NADH dehydrogenase [ubiquinone] flavoprotein 1, mitochondrial (NDUFV1), Sus scrofa

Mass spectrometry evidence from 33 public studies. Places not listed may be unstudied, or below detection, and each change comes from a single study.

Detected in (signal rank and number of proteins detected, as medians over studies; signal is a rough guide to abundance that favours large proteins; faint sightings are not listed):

  right atrium	no. 87 of 5200 (1 study)
  left atrium	no. 110 of 5200 (1 study)
  right ventricle	no. 140 of 5000 (1 study)
  heart	no. 88 of 1400 (1 study)
  left ventricle	no. 210 of 5000 (1 study)
  heart	no. 150 of 2400 (1 study)
  heart left ventricle	no. 150 of 2400 (2 studies, 100 to 200)
  caudate nucleus	no. 260 of 5100 (1 study)
  cerebral cortex	no. 290 of 4600 (1 study)
  vocal fold	no. 190 of 1600 (1 study)
  longissimus dorsi muscle	no. 350 of 5100 (1 study)
  skeletal muscle	no. 220 of 1900 (2 studies, 160 to 280)
  sperm	no. 270 of 1700 (1 study)
  anterior pituitary cells	no. 530 of 6400 (1 study)
  granulosa cells	no. 410 of 3700 (2 studies, 380 to 440)
  proximal colon	no. 420 of 3500 (1 study)
  sperm	no. 280 of 1500 (2 studies, 270 to 290)
  kidney	no. 420 of 3300 (1 study)
  duodenum	no. 460 of 3500 (1 study)
  stomach pylorus	no. 540 of 3000 (1 study)
  distal colon	no. 650 of 3200 (1 study)
  cecum	no. 690 of 3500 (1 study)
  pancreatic ductal organoids	no. 1200 of 8300 (1 study)
  liver	no. 800 of 3700 (2 studies, 540 to 1100)
  breast	no. 620 of 2200 (1 study)
  jejunum	no. 850 of 3500 (1 study)
  glomerulus	no. 550 of 1400 (1 study)
  pancreas	no. 1200 of 6500 (2 studies, 830 to 1600)
  peripheral blood mononuclear cells	no. 800 of 2800 (1 study)
  fermented sausage (Sus scrofa with Lactococcus lactis)	no. 700 of 1900 (1 study)
  stomach fundus	no. 850 of 2400 (1 study)
  endometrium	no. 1300 of 5100 (1 study)
  lung	no. 1100 of 2800 (2 studies, 410 to 1800)
  lung	no. 1400 of 4200 (2 studies, 1000 to 1800)
  airway leukocytes	no. 1100 of 2400 (1 study)
  IPEC-J2 cells (Sus scrofa with Salmonella enterica)	no. 1000 of 2100 (1 study)
  IPEC-J2 cells	no. 1100 of 2000 (1 study)
  lung lower lobe	no. 1400 of 3200 (1 study)
  lung upper lobe	no. 1300 of 2900 (1 study)
  ileum	no. 1500 of 3300 (1 study)

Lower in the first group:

  skeletal muscle (tibialis cranialis) of 3.5-month-old pigs | Duchenne muscular dystrophy model (DMD exon 52 deletion) vs wild type | 2.1-fold (n=3)